Naa35 (N-alpha-acetyltransferase 35, NatC auxiliary subunit), Mus musculus [Q6PHQ8]

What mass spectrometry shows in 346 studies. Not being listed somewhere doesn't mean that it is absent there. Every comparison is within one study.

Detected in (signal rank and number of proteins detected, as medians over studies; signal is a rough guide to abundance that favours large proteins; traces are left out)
  ML-1 cells: rank 920 of 7000 (1 study)
  oocytes: rank 710 of 3600 (5 studies, 450 to 1700)
  late 1-cell embryo: rank 940 of 5200 (2 studies, 580 to 1300)
  immortalized macrophages: rank 920 of 4900 (1 study)
  embryo head: rank 1100 of 7400 (1 study)
  late 2-cell embryo: rank 970 of 5200 (2 studies, 620 to 1300)
  MII oocytes: rank 980 of 5200 (3 studies, 540 to 1300)
  spermatocytes: rank 1200 of 7000 (1 study)
  4-cell embryo: rank 850 of 3600 (2 studies, 690 to 1000)
  MIN6 cells: rank 1300 of 8300 (1 study)
  8-cell embryo: rank 930 of 3900 (2 studies, 770 to 1100)
  pluripotent stem cells: rank 1300 of 7000 (1 study)
  E0771 cells: rank 1300 of 6000 (1 study)
  1-cell embryo: rank 850 of 2500 (1 study)
  activated CD4+ T cells: rank 1200 of 4600 (2 studies, 720 to 1600)
  MH22a cells: rank 1400 of 6300 (1 study)
  brainstem: rank 1100 of 3300 (1 study)
  Th17 cells: rank 1500 of 6000 (1 study)
  B16-F10 cells: rank 1700 of 7400 (1 study)
  anterior presomitic mesoderm: rank 1800 of 7500 (1 study)
  spermatogonia: rank 1600 of 5900 (2 studies, 1500 to 1700)
  testis: rank 1800 of 7200 (5 studies, 420 to 2200)
  round spermatids: rank 1600 of 6100 (2 studies, 1400 to 1800)
  posterior presomitic mesoderm: rank 1800 of 7400 (1 study)
  embryo: rank 1600 of 5400 (2 studies, 720 to 2400)
  2-cell embryo: rank 1000 of 2200 (1 study)
  cortical neurons: rank 1700 of 5800 (6 studies, 640 to 3400)
  blastocyst: rank 1600 of 5100 (2 studies, 1000 to 2100)
  somites: rank 1900 of 7500 (1 study)
  full-grown oocytes: rank 1300 of 3200 (2 studies, 980 to 1600)
  thalamus: rank 2200 of 8800 (1 study)
  spinal cord neural stem cells: rank 1700 of 5400 (1 study)
  CGR8 cells: rank 1900 of 6000 (1 study)
  gastruloids: rank 1700 of 5000 (1 study)
  Paneth cells: rank 1700 of 4600 (1 study)
  hippocampal neurons: rank 2100 of 7300 (2 studies, 2000 to 2300)
  midbrain: rank 1800 of 5100 (1 study)
  muscle stem cells: rank 2100 of 6900 (1 study)
  reticulocytes: rank 1100 of 2000 (1 study)
  pancreas: rank 2300 of 7400 (2 studies, 1800 to 2700)
  NSC-34 cells: rank 2100 of 6300 (1 study)
  glomeruli: rank 2600 of 9700 (1 study)
  Paneth cells (Mus musculus with Salmonella enterica): rank 1800 of 4600 (1 study)
  lymph node T cells: rank 2200 of 7000 (1 study)
  lung fibroblasts: rank 2300 of 7100 (1 study)
  spinal cord stem cell cultures: rank 1900 of 4900 (1 study)
  cortex: rank 2300 of 6700 (1 study)
  cortical neurons (Mus musculus with West Nile virus): rank 1900 of 4800 (1 study)
  MEF cells: rank 2000 of 5100 (1 study)
  activated B cells: rank 2500 of 7800 (2 studies, 2400 to 2600)
  quadriceps muscle: rank 1900 of 4200 (2 studies, 1700 to 2000)
  LM3 cells: rank 2200 of 5800 (1 study)
  head: rank 2200 of 5800 (1 study)
  colon epithelial cells: rank 2500 of 7300 (2 studies, 1600 to 3300)
  primary neurons: rank 2800 of 9200 (1 study)
  forebrain excitatory neurons: rank 2000 of 4700 (1 study)
  neocortex: rank 2100 of 5100 (1 study)
  AML12 cells: rank 2300 of 5800 (2 studies, 1900 to 2600)
  LLC cells: rank 2200 of 5500 (1 study)
  B16 cells: rank 2200 of 5600 (1 study)
  adipose tissue: rank 2500 of 6500 (1 study)
  embryonic stem cells: rank 2200 of 5000 (25 studies, middle half 1800 to 2300)
  hepatoma cells: rank 2900 of 8600 (1 study)
  B cells: rank 2600 of 6800 (2 studies, 1300 to 3900)
  Th2 cells: rank 2700 of 7200 (2 studies, 1900 to 3400)
  cardiac outflow tract: rank 2500 of 6200 (1 study)
  retinal progenitor cells: rank 2200 of 4700 (1 study)
  blood progenitor cells: rank 2900 of 8300 (1 study)
  neuroblastoma tumor: rank 3000 of 8200 (2 studies, 2700 to 3300)
  lung adenocarcinoma cells: rank 2500 of 5500 (1 study)
  muscle-tendon junction: rank 1900 of 3400 (1 study)
  cultured hippocampal neurons: rank 2200 of 4400 (1 study)
  dorsal root ganglion: rank 3000 of 7900 (3 studies, 2100 to 3500)
  Ba/F3 cells: rank 2500 of 5300 (2 studies, 2200 to 2800)
  embryonic fibroblasts: rank 2700 of 6500 (17 studies, middle half 2300 to 3100)
  cortical astrocytes: rank 2800 of 6500 (1 study)
  lens: rank 1900 of 3100 (2 studies, 1800 to 2000)
  mini-oocytes: rank 2700 of 6000 (1 study)
  fibroblasts: rank 2700 of 6400 (2 studies, 2400 to 3100)
  naive CD4+ T cells: rank 2100 of 3800 (1 study)
  BMA3.1A7 cells: rank 2600 of 5500 (1 study)
  C2C12 cells: rank 2700 of 6100 (2 studies, 2600 to 2800)
  N9 microglia: rank 2800 of 6300 (1 study)
  podocytes: rank 3000 of 7400 (1 study)
  ovary: rank 2900 of 6900 (2 studies, 2500 to 3300)
  cerebral cortex: rank 2900 of 6900 (6 studies, 1800 to 4600)
  embryonic cerebral cortex: rank 2800 of 6200 (2 studies, 2100 to 3400)
  hippocampus: rank 2700 of 5900 (18 studies, middle half 2200 to 3000)
  gastric epithelial cells: rank 2400 of 4400 (1 study)
  CD8+ T cells: rank 3000 of 6800 (10 studies, middle half 2400 to 3600)
  tendon: rank 2200 of 3600 (1 study)
  soleus muscle: rank 2600 of 5100 (2 studies, 1900 to 3200)
  prefrontal cortex: rank 2700 of 5600 (4 studies, 2700 to 3300)
  immortalized bone marrow-derived macrophages: rank 2800 of 5700 (2 studies, 2700 to 2800)
  pericytes: rank 2600 of 5000 (1 study)
  brain: rank 2900 of 6100 (21 studies, middle half 2600 to 3500)
  liver: rank 2900 of 6100 (34 studies, middle half 2500 to 3300)
  pancreatic cancer organoids: rank 2700 of 5100 (1 study)
  cytotoxic T cells: rank 3100 of 6600 (5 studies, 3000 to 4000)
  activated splenocytes: rank 2700 of 5000 (1 study)
  pancreatic islets: rank 3200 of 7200 (4 studies, 3000 to 4600)
  IMG microglial cells: rank 3300 of 7700 (2 studies, 3000 to 3600)
  RAW264.7 cells: rank 2800 of 5300 (3 studies, 2700 to 3400)
  cancer-associated fibroblasts: rank 2800 of 5500 (1 study)
  mast cells: rank 3100 of 6600 (1 study)
  forebrain: rank 3300 of 7600 (1 study)
  T cells: rank 3000 of 6100 (3 studies, 2000 to 3600)
  gonadal white adipocytes: rank 3400 of 7600 (1 study)
  nucleus accumbens: rank 2900 of 5400 (1 study)
  CD4+ T cells: rank 3300 of 7100 (5 studies, 2700 to 4000)
  tenocytes: rank 3100 of 6200 (1 study)
  γδT17 cells: rank 3100 of 6100 (1 study)
  inhibitory forebrain neurons: rank 2400 of 3800 (1 study)
  diaphragm: rank 3100 of 6100 (1 study)
  heart left ventricle: rank 2900 of 5100 (2 studies, 2700 to 3100)
  paw skin: rank 3400 of 6900 (2 studies, 3100 to 3600)
  kidney glomerulus: rank 3900 of 8800 (1 study)
  spinal cord macrophages: rank 3800 of 8400 (1 study)
  Pfa1 cells: rank 2600 of 4100 (1 study)
  retina: rank 3400 of 6700 (4 studies, 2400 to 3700)
  NIH-3T3 cells: rank 2900 of 4900 (5 studies, 2300 to 3400)
  hematopoietic progenitor cells: rank 3400 of 6600 (1 study)
  brown adipose tissue: rank 3300 of 6100 (3 studies, 1300 to 4400)
  thymus: rank 3800 of 7900 (2 studies, 3400 to 4100)
  colon: rank 4000 of 8800 (3 studies, 2800 to 4600)
  skeletal muscle: rank 3500 of 6500 (3 studies, 1600 to 4500)
  microglia: rank 3700 of 7200 (4 studies, 1300 to 4400)
  MutuDC cells: rank 3500 of 6400 (1 study)
  kidney: rank 3700 of 7100 (8 studies, middle half 3200 to 4000)
  left ventricle: rank 3000 of 4800 (3 studies, 2700 to 3400)
  Neuro-2a cells: rank 3700 of 7200 (2 studies, 2600 to 4800)
  Hoxb8-derived macrophages: rank 3100 of 5100 (2 studies, 2700 to 3600)
  natural killer cells: rank 3000 of 4600 (2 studies, 2900 to 3000)
  bone marrow-derived macrophages: rank 3500 of 6300 (5 studies, 2600 to 3900)
  hepatocytes: rank 3900 of 7700 (2 studies, 3000 to 4800)
  primary myoblasts: rank 3400 of 6000 (1 study)
  intestinal organoids: rank 3200 of 5300 (2 studies, 3200 to 3300)
  striatum: rank 3600 of 6500 (5 studies, 1600 to 5100)
  mIMCD-3 cells: rank 3200 of 5100 (2 studies, 3000 to 3400)
  spleen: rank 4100 of 8100 (7 studies, 3400 to 4900)
  cerebellum: rank 3700 of 6600 (5 studies, 3500 to 4100)
  preosteoclasts: rank 3400 of 5600 (1 study)
  hypothalamus: rank 3700 of 6700 (4 studies, 2600 to 4400)
  BV-2 cells: rank 3600 of 6200 (3 studies, 3200 to 3700)
  lung: rank 3800 of 7000 (7 studies, 2700 to 4300)
  lung tumor: rank 3400 of 5500 (1 study)
  spinal cord: rank 3400 of 5400 (2 studies, 2100 to 4700)
  heart: rank 3400 of 5400 (8 studies, middle half 2800 to 3700)
  sciatic nerve: rank 3900 of 7000 (3 studies, 3300 to 4300)
  epididymal white adipose tissue: rank 3600 of 5900 (2 studies, 3000 to 4100)
  intestine: rank 4200 of 8000 (1 study)
  liver sinusoidal endothelial cells: rank 3800 of 6500 (1 study)
  bEnd.3 cells: rank 3500 of 5600 (1 study)
  dentate gyrus: rank 3200 of 4700 (1 study)
  kidney tubules: rank 3700 of 6100 (2 studies, 3500 to 3900)
  stomach: rank 4200 of 7700 (2 studies, 3800 to 4600)
  bone marrow: rank 4200 of 7600 (2 studies, 3800 to 4500)
  cultured microglia: rank 4000 of 7000 (1 study)
  brain endothelial cells: rank 4100 of 7200 (1 study)
  small intestine: rank 4100 of 6900 (1 study)
  proximal colon: rank 3800 of 5900 (1 study)
  J774A.1 cells: rank 3800 of 5900 (1 study)
  pancreatic epithelial cells: rank 3700 of 5400 (1 study)
  large intestine: rank 4400 of 7300 (1 study)
  Hepa 1-6 cells: rank 4500 of 7800 (1 study)
  thoracic aorta: rank 4600 of 7900 (1 study)
  ileum: rank 4100 of 6100 (1 study)
  distal colon: rank 4100 of 6000 (1 study)
  intestinal epithelial cells: rank 4600 of 7300 (1 study)
  pancreatic cancer cells: rank 4600 of 7100 (1 study)
  subcutaneous adipose tissue: rank 5300 of 8700 (1 study)
  bone marrow inflammatory monocytes: rank 4700 of 6700 (1 study)
  visceral adipose tissue: rank 5400 of 8700 (1 study)

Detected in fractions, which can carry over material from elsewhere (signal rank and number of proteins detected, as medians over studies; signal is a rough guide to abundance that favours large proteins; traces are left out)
  brain endothelial cells, extracellular vesicles: rank 900 of 4900 (1 study)
  J774 macrophages, light membranes: rank 820 of 3100 (1 study)
  brain microvessels, microvascular fragments: rank 2500 of 9100 (1 study)
  cerebral cortex, synaptoneurosomes: rank 2500 of 8600 (1 study)

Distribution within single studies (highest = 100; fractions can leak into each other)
  BV-2 cells 100, cultured microglia 65, microglia 46
  fractions of neural stem cells: cytosol 100, whole 67, nucleus 40
  fractions of 4T1 cells: large extracellular vesicles 100, 2800 g pellet 61, blebbisomes 58, small extracellular vesicles 47, down to motile vesicles 17

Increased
  LPS + IL-4 stimulation vs naive [primary B cells from mouse lymph nodes, activated in culture]: 2.4-fold (n=3)
  activated vs naive [primary B cells from mouse lymph nodes]: 2-fold (n=3)
  LPS and IL-4 (24 h) vs naive [CD19+ B cells sorted from lymph nodes of adult C57BL/6 mice]: 1.7-fold (n=3)
  anti-CD40 (40 h) vs naive [B cells purified from lymph nodes of adult C57BL/6 mice]: 1.6-fold (n=3)
  anti-CD40 + IL-4 (40 h) vs naive [B cells purified from lymph nodes of adult C57BL/6 mice]: 1.5-fold (n=3)
  anti-IgM (40 h) vs naive [B cells purified from lymph nodes of adult C57BL/6 mice]: 2-fold (n=3)
  anti-IgM + anti-CD40 (40 h) vs naive [B cells purified from lymph nodes of adult C57BL/6 mice]: 2.1-fold (n=3); this study has 2 more such comparisons
  Neisseria OMVs (50 µg/mL, 24 h) vs PBS [mouse macrophages in culture]: 1.6-fold (n=3)
  IFN-γ and LPS (24 h) vs untreated [mouse RAW264.7 macrophage cell line]: 2-fold (n=3, technical repeats)
  Ube2h conditional knockout vs wild type [sorted blood reticulocytes of mice]: 1.3-fold (n=3)
  Ube2h conditional knockout (Vav1-Cre) vs wild type [sorted blood reticulocytes of mice]: 1.4-fold (n=3)
  Maea conditional knockout (Vav1-Cre) vs wild type [sorted blood reticulocytes of mice]: 1.6-fold (n=2)

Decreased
  blastocyst vs full-grown oocyte [blastocysts from C57BL/6J female x PWK/PhJ male mice, cultured in vitro from 8-cell embryos vs full-grown oocytes of C57BL/6J female mice]: 2.8-fold (n=2)
  4 weeks vs 1 week of age [brain of C57BL/6J mice]: 1.8-fold (n=9)
  high-fat diet vs normal chow diet [interscapular brown adipose tissue of mice]: 1.5-fold (n=4)
  DSS colitis day 80 vs healthy [decellularized extracellular matrix of colon from mice]: 1.7-fold (n=5)
  CYLD-deficient vs wild-type, day 3 of reprogramming [mouse embryonic fibroblasts and early iPSC colonies during reprogramming with Yamanaka factors]: 1.6-fold (n=3)
  CYLD-deficient vs wild-type, day 4 of reprogramming [mouse embryonic fibroblasts and early iPSC colonies during reprogramming with Yamanaka factors]: 1.5-fold (n=3)
  high-fat diet, L-NAME and chronic hypoxia vs standard chow diet [left ventricle of adult mice]: 1.7-fold (n=5)
  4F mini-oocytes (day 21) vs in vivo fully grown oocytes [oocyte-like cells (mini-oocytes) induced in culture from mouse embryonic stem cells vs fully grown oocytes collected from ovaries of mice]: 2.2-fold (n=3)
  8F mini-oocytes (day 21) vs in vivo fully grown oocytes [oocyte-like cells (mini-oocytes) induced in culture from mouse embryonic stem cells vs fully grown oocytes collected from ovaries of mice]: 2-fold (n=3)
  postnatal day 5 vs day 2 [oocytes isolated from mouse ovaries]: 1.5-fold (n=6)

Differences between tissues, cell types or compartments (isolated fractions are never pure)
  MoVes vs large EVs [extracellular vesicles from mouse 4T1 breast cancer cells]: 6.7-fold lower (n=3)
  brain capillary fraction vs whole brain lysate [Mus musculus]: 1.9-fold lower (n=4)
  lung vs liver, ZT7 [Mus musculus nuclear extract]: 2-fold lower (n=3)
  nucleus vs whole cell input [mouse neural stem cells]: 1.6-fold lower (n=4)
  nucleus vs cytosol [mouse neural stem cells]: 2.4-fold lower (n=4)
  exosomes vs parental cell lysate [Mus musculus T-cell blasts]: quantified only in CD4 exosomes (n=3)
  TIS vs parental cell lysate [Mus musculus T-cell blasts]: 50-fold higher (n=3)